# Arabidopsis thaliana XPT (Xylulose 5-phosphate/phosphate translocator, chloroplastic) [Q9LF61]

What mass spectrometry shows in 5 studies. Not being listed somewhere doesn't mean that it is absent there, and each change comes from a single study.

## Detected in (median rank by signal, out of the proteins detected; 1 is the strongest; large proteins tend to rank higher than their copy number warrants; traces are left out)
root	#3500 of 7800 (2 studies, 3000 to 3900)
whole plant	#2800 of 4600 (1 study)
seedling	#3200 of 5100 (2 studies, 2700 to 3700)

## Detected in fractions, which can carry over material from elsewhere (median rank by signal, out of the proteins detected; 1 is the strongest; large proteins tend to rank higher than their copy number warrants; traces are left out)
chloroplasts	#230 of 3700 (1 study)